## Ess2 – Ess-2 splicing factor homolog in Rattus norvegicus

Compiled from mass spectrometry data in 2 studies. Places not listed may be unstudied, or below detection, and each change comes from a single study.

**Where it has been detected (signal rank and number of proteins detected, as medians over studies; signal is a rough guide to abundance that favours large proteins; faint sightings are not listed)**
- heart primordium | no. 4300 of 7200 (1 study)
- primitive heart tube | no. 4800 of 7100 (1 study)
- INS-1E cells | no. 5900 of 10000 (1 study)

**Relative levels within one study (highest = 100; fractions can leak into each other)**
- fractions of INS-1E cells: nucleus 100, whole 35, membranes 30, cytoplasm 18

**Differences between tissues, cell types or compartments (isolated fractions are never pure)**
- nucleus vs total lysate, in Rattus norvegicus INS-1E cells: 2.7× higher (n=3)